Title: 3-Hydroxypyridine sulfate

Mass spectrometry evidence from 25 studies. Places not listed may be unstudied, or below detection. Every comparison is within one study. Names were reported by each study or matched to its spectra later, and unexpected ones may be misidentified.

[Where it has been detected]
blood plasma (Homo sapiens): 9 studies
blood serum (Homo sapiens): 3 studies
blood serum (Mus musculus): 3 studies
blood plasma (Mus musculus): 3 studies
urine (Homo sapiens): 2 studies
cecal contents (Mus musculus): 2 studies
blood serum (Homo sapiens with Plasmodium falciparum): 1 study
cerebrospinal fluid (Homo sapiens): 1 study
cecal contents (Mus musculus with Clostridioides difficile): 1 study
blood plasma (Mus musculus with Plasmodium chabaudi): 1 study
cecum (Mus musculus with Escherichia coli): 1 study
colon mucosa (Mus musculus): 1 study
stomach contents (Mus musculus): 1 study
proximal small intestine contents (Mus musculus): 1 study
mid small intestine contents (Mus musculus): 1 study
distal small intestine contents (Mus musculus): 1 study
gastrocnemius muscle (Mus musculus): 1 study
blood plasma (Rattus norvegicus): 1 study

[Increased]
blood plasma of adults aged 40-80 years from the SPIROMICS cohort | current smokers vs never smokers | 3.9x (n=57)
blood plasma of older adults from the COPDGene cohort | current smokers vs never smokers | 2.1x (n=65)
blood plasma of older adults from the COPDGene cohort | former smokers vs never smokers | 2.1x (n=65)
luminal contents of the cecum of C57BL/6 mice | amoxicillin vs vehicle | 3x (n=6)

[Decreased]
blood plasma of obese adults vs blood plasma of lean adults without neuropathy | obesity without neuropathy vs lean controls | 3x (n=43)
blood plasma of healthy omnivorous adult women | 4-day vegetarian diet vs habitual omnivorous diet | 2x (n=35)
serum of adult male C57BL/6J mice | offspring high-fat diet vs control diet, mothers on control diet | 3.9x (n=7)
urine of healthy omnivorous adult women | 4-day vegetarian diet vs habitual omnivorous diet | 1.9x (n=35)